Title: Mus musculus Slc22a8 Organic anion transporter 3 [O88909]

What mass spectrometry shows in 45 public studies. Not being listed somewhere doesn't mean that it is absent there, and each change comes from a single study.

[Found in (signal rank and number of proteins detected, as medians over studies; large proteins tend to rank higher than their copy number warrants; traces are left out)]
• kidney tubules — no. 420 of 6100 (2 studies, 380 to 450)
• cerebral microvessels — no. 420 of 2300 (1 study)
• circle of Willis — no. 720 of 4000 (1 study)
• kidney — no. 890 of 5100 (26 studies, middle half 640 to 1900)
• glomerulus — no. 1000 of 4100 (4 studies, 200 to 4000)
• kidney cortex — no. 1000 of 1700 (1 study)
• brain endothelial cells — no. 1900 of 4900 (4 studies, 1700 to 2000)
• forebrain — no. 4300 of 7600 (1 study)
• kidney glomerulus — no. 5400 of 8800 (1 study)

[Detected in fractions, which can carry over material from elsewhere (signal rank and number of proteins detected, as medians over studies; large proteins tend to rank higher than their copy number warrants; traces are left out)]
• kidney, integral membranes — no. 210 of 1700 (1 study)
• kidney, extracted fraction — no. 570 of 2300 (1 study)
• brain microvessels, microvascular fragments — no. 1700 of 9100 (1 study)

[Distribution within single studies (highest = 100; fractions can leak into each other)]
• kidney 100, liver 14, brain 13
• kidney 100
• kidney 100, liver 15, brain 13

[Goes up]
• kidney of C57BL/6J mice; 4 weeks vs 1 week of age: 3.8-fold (n=10)
• kidney of male mice; methionine-deprived diet vs control diet, both after ischemia-reperfusion injury: 2.4-fold (n=3)

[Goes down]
• kidney of adult mice; unilateral ureteral obstruction vs sham operation: quantified only in Sham (n=5)
• kidney of wild-type mice; potassium-deficient diet vs normal diet: 3.1-fold (n=3)
• kidney of adult male C57BL/6 mice; sepsis-associated acute kidney injury vs sepsis without kidney injury, both 24 h after LPS: 1.8-fold (n=6)
• kidney of male mice; ischemia-reperfusion injury vs sham, both on control diet: 2.7-fold (n=3)
• kidney of male mice; ischemia-reperfusion injury vs sham, both on methionine-deprived diet: 1.6-fold (n=3)
• kidney of mice with hepatocyte-specific Uox deletion and control mice; liver-specific Uox knockout vs control: 1.9-fold (n=6)

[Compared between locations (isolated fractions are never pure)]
• Mus musculus; brain capillary fraction vs whole brain lysate: 7.8-fold higher (n=4)
• Mus musculus; isolated brain endothelial cells vs full brain tissue: quantified only in Brain endothelial cells (n=4)
• Mus musculus; kidney vs brain: 7.8-fold higher (n=2)
• Mus musculus; lung vs kidney: quantified only in kidney (n=3)